HXK2 (Hexokinase-2) in Candida albicans

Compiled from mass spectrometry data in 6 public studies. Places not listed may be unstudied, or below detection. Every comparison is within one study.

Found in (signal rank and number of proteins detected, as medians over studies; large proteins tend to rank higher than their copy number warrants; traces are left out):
• cultured cells; #90 of 3600 (3 studies, 39 to 190)
• bone marrow-derived macrophages (Mus musculus with Candida albicans); #170 of 9300 (1 study)

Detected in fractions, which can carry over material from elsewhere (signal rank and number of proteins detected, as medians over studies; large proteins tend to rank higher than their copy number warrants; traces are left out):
• biofilm, extracellular vesicles; #36 of 400 (1 study)
• cultured cells, mitochondria; #140 of 2000 (1 study)

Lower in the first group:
• Spider medium vs YNB minimal medium — Candida albicans SC5314 cells — 3.2× (n=4)